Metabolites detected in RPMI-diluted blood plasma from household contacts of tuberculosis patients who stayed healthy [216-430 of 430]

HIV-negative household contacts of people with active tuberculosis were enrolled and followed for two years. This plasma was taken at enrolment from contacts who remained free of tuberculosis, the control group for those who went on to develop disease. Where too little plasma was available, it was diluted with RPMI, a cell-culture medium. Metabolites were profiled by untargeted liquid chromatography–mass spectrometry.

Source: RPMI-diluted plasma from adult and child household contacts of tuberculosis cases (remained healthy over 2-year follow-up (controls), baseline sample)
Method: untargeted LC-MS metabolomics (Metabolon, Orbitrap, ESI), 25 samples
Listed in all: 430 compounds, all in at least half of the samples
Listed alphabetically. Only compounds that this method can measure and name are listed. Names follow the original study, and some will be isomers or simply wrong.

Guanosine; detected in 19 of 25
Hexadecanedioic acid
Hexanoylglutamine; detected in 17 of 25
Hippuric acid
Histidine
Homocitrulline
Homocysteine; detected in 18 of 25
Homostachydrine (tentative); detected in 15 of 25
Hydroxy-CMPF
Hydroxy-CMPF (tentative)
Hydroxypyruvic acid; detected in 16 of 25
Hypoxanthine
Imidazoleacetic acid; detected in 22 of 25
Imidazolelactic acid
Indole-3-carboxaldehyde
Indole-3-carboxaldehyde (tentative)
Indole-3-carboxylic acid; detected in 22 of 25
Indoleacetic acid
Indoleacetylglutamine; detected in 17 of 25
Indolelactic acid
Indolepropionic acid
Indoxyl sulfate
Inosine
Inositol 1-phosphate; detected in 20 of 25
Isobutyrylcarnitine
Isobutyrylglycine; detected in 23 of 25
Isoleucine
Isoleucylleucine
Isoleucylvaline; detected in 13 of 25
Isovaleric acid; detected in 21 of 25
Isovalerylcarnitine
Kynurenic acid
Kynurenine
Lactic acid
Leucine
Leucylleucine
Linoleic acid
LPA 16:0
LPA 20:4
LPC 14:0
LPC 14:0 (tentative); detected in 19 of 25
LPC 15:0 (tentative)
LPC 16:0
LPC 16:0 (tentative)
LPC 16:1 (tentative)
LPC 17:0
LPC 17:0 (tentative); detected in 23 of 25
LPC 18:0
LPC 18:0 (tentative)
LPC 18:1 (tentative)
LPC 18:2
LPC 18:2 (tentative)
LPC 18:3 (tentative)
LPC 19:0; detected in 23 of 25
LPC 20:0
LPC 20:1 (tentative)
LPC 20:2 (tentative)
LPC 20:3 (tentative)
LPC 20:4 (tentative)
LPC 20:5 (tentative)
LPC 22:5 (tentative)
LPC 22:6 (tentative)
LPE 16:0
LPE 16:0 (tentative)
LPE 18:0
LPE 18:0 (tentative)
LPE 18:1
LPE 18:1 (tentative)
LPE 18:2 (tentative)
LPE 20:3 (tentative)
LPE 20:4 (tentative)
LPE 20:5 (tentative); detected in 22 of 25
LPE 22:6 (tentative)
LPE P-16:0 (tentative)
LPE P-18:1 (tentative)
LPI 16:0 (tentative); detected in 19 of 25
LPI 18:0
LPI 18:1 (tentative); detected in 23 of 25
LPI 18:2 (tentative); detected in 21 of 25
LPI 20:4 (tentative)
Lysine
Malic acid
Mannitol
Mannose
Mead acid
Methionine
Methyl glucopyranoside; detected in 21 of 25
Methyl palmitate; detected in 21 of 25
Methylnaphthyl sulfate (tentative); detected in 21 of 25
MG 16:0
MG 18:1
MG 18:2; detected in 23 of 25
myo-Inositol
Myristic acid
N-Acetyl-2-aminooctanoic acid
N-Acetyl-beta-alanine
N-Acetylalanine
N-Acetylaspartic acid; detected in 23 of 25
N-Acetylaspartylglutamic acid; detected in 13 of 25
N-Acetylcarnosine
N-Acetylglutamic acid; detected in 21 of 25
N-Acetylglutamine; detected in 24 of 25
N-Acetylglycine
N-Acetylhistidine; detected in 22 of 25
N-Acetylisoleucine
N-Acetylleucine
N-Acetylmethionine
N-Acetylphenylalanine
N-Acetylthreonine
N-Acetyltryptophan; detected in 14 of 25
N-Acetyltyrosine; detected in 14 of 25
N-delta-Acetylornithine
N-Formylmethionine
N-Methylproline; detected in 22 of 25
N-Palmitoyl glycine
N1-Methyl-2-pyridone-5-carboxamide
N2,N2-Dimethylguanosine
N4-Acetylcytidine
N6,N6,N6-Trimethyllysine
N6-Acetyllysine
N6-Carbamoylthreonyladenosine
Nicotinamide
Nonadecanoic acid
o-Cresol sulfate; detected in 24 of 25
O-Methylcatechol sulfate
O-Sulfotyrosine
Octadecanedioic acid
Oleic acid
Oleoyl ethanolamide
Ornithine
p-Cresol sulfate
Palmitic acid
Palmitoleic acid
Palmitoyl ethanolamide
Pantothenic acid
Paraxanthine; detected in 21 of 25
Pentadecanoic acid
Phenol sulfate
Phenylacetylglutamine
Phenylacetylglycine; detected in 22 of 25
Phenylalanine
Phenylalanylarginine; detected in 18 of 25
Phenylalanylleucine; detected in 14 of 25
Phenylalanylphenylalanine; detected in 20 of 25
Phenylalanyltryptophan
Phenyllactic acid
Phenylpyruvic acid
Phosphate
Pipecolic acid
Pregnane steroid monosulfate (tentative)
Pregnanediol-3-glucuronide; detected in 22 of 25
Pregnenediol disulfate (tentative)
Pregnenolone sulfate; detected in 22 of 25
Pro-Hyp-Pro
Proline
Propylene glycol
Pseudouridine
Pyridoxine; detected in 23 of 25
Pyroglutamic acid
Pyroglutamine (tentative)
Pyroglutamylglutamine
Pyruvic acid
Riboflavin; detected in 23 of 25
Ribose
Ribulose; detected in 20 of 25
S-Adenosylhomocysteine; detected in 17 of 25
S-Methylcysteine
Salicylic acid
Salicyluric acid; detected in 19 of 25
Serine
SM 18:1;O2/18:0; detected in 22 of 25
SM with a 16:0 acyl chain
Sorbitol; detected in 18 of 25
Sphinganine; detected in 23 of 25
Sphingosine
Sphingosine 1-phosphate
Stachydrine
Stearic acid
Stearidonic acid
Succinic acid
Succinylcarnitine; detected in 21 of 25
Sucrose
Sulfate (tentative)
Tartronic acid; detected in 24 of 25
Taurine
Taurochenodeoxycholic acid; detected in 20 of 25
Taurocholenate sulfate
Taurocholic acid; detected in 13 of 25
Taurodeoxycholic acid; detected in 14 of 25
Taurolithocholic acid 3-sulfate
Tetradecanedioic acid
Theobromine; detected in 15 of 25
Thioproline
Threitol; detected in 22 of 25
Threonic acid
Threonine
Thymol sulfate; detected in 16 of 25
Thyroxine; detected in 23 of 25
trans-4-Hydroxyproline
Trigonelline
Tryptophan
Tryptophan betaine
Tyrosine
Undecanedioic acid
Uracil; detected in 16 of 25
Urea
Uric acid
Uridine
Ursodeoxycholic acid; detected in 19 of 25
Valine
Valylleucine; detected in 17 of 25
Vanillylmandelic acid; detected in 19 of 25
Xanthine
Xylonic acid; detected in 22 of 25
Xylose; detected in 17 of 25